## Sus scrofa RuvB-like helicase (RUVBL2)

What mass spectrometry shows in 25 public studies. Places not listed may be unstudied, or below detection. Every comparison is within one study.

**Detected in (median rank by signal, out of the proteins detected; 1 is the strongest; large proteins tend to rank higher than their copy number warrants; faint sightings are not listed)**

• artery — rank 49 of 2100 (1 study)
• endometrium — rank 320 of 5100 (1 study)
• granulosa cells — rank 280 of 3700 (2 studies, 150 to 410)
• pancreatic ductal organoids — rank 480 of 8300 (1 study)
• anterior pituitary cells — rank 440 of 6400 (1 study)
• peripheral blood mononuclear cells — rank 330 of 2800 (1 study)
• pancreas — rank 650 of 6500 (2 studies, 630 to 660)
• airway leukocytes — rank 420 of 2400 (1 study)
• bladder urothelium — rank 200 of 490 (1 study)
• IPEC-J2 cells — rank 460 of 2000 (1 study)
• left atrium — rank 750 of 5200 (1 study)
• lung — rank 710 of 4200 (2 studies, 410 to 1000)
• right atrium — rank 840 of 5200 (1 study)
• lung upper lobe — rank 630 of 2900 (1 study)
• lung lower lobe — rank 680 of 3200 (1 study)
• left ventricle — rank 870 of 5000 (1 study)
• IPEC-J2 cells (Sus scrofa with Salmonella enterica) — rank 560 of 2100 (1 study)
• right ventricle — rank 940 of 5000 (1 study)
• caudate nucleus — rank 980 of 5100 (1 study)
• stomach pylorus — rank 760 of 3000 (1 study)
• proximal colon — rank 850 of 3500 (1 study)
• lung — rank 980 of 4600 (1 study)
• cerebral cortex — rank 990 of 4600 (1 study)
• heart — rank 730 of 2400 (1 study)
• longissimus dorsi muscle — rank 1100 of 5100 (1 study)
• cecum — rank 990 of 3500 (1 study)
• duodenum — rank 1000 of 3500 (1 study)
• distal colon — rank 980 of 3200 (1 study)
• kidney — rank 1000 of 3300 (1 study)
• breast — rank 830 of 2200 (1 study)
• ileum — rank 1000 of 3300 (1 study)
• liver — rank 1400 of 5600 (1 study)
• jejunum (Sus scrofa domesticus with Porcine epidemic diarrhea virus) — rank 770 of 1300 (1 study)
• jejunum — rank 860 of 1300 (1 study)
• jejunum — rank 1400 of 3500 (1 study)
• heart left ventricle — rank 1600 of 3500 (1 study)
• stomach fundus — rank 1300 of 2400 (1 study)
• fermented sausage (Sus scrofa with Lactococcus lactis) — rank 1300 of 1900 (1 study)

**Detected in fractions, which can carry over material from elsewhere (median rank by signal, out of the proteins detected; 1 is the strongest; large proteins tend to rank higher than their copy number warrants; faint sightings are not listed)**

• artery, decellularized extracellular matrix — rank 28 of 2400 (1 study)

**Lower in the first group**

• 6 months vs 0 months old, large-body Lijiang pigs — longissimus dorsi muscle of large-body Lijiang pigs — 2.2-fold (n=3)
• 6 months vs 0 months old, small-body Lijiang pigs — longissimus dorsi muscle of small-body Lijiang pigs — 1.6-fold (n=3)